**ASAP1 (ArfGAP with SH3 domain, ankyrin repeat and PH domain 1) in Macaca fascicularis**

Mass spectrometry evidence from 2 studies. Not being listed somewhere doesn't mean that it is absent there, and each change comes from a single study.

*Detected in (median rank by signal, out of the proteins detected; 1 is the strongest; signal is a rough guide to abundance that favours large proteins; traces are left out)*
cerebral cortex  no. 1400 of 5300 (1 study)
spinal cord  no. 2300 of 5200 (1 study)

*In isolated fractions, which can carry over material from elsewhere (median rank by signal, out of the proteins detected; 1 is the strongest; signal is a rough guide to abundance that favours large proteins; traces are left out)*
cerebral cortex, synaptosomes  no. 2400 of 7900 (1 study)